NDUFB10 Uncharacterized protein, Cavia porcellus

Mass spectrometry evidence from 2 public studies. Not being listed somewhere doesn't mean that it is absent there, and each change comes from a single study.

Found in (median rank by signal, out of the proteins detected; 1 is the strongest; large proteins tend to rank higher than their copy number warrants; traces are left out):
  retina [#1100 of 6600 (1 study)]
  cochlea [#550 of 1300 (1 study)]
  choroid [#1800 of 6700 (1 study)]
  sclera [#2100 of 6100 (1 study)]